**Homo sapiens E9PP27 – EF-hand domain-containing protein (Fragment) (E9PP27_HUMAN)**

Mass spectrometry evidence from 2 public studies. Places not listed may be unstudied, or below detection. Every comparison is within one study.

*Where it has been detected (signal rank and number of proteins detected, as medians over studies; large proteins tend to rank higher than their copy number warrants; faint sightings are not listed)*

ACH-3P cells	rank 370 of 2600 (1 study)
seminal plasma	rank 300 of 780 (1 study)
semen	rank 730 of 1800 (1 study)